Macaca mulatta OSBPL1A Oxysterol-binding protein

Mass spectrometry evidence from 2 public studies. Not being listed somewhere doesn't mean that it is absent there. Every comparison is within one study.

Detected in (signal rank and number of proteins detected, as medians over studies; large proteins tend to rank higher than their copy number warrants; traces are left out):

- primary visual cortex  rank 610 of 1200 (1 study)
- entorhinal cortex  rank 880 of 1300 (1 study)
- heart  rank 2200 of 3300 (1 study)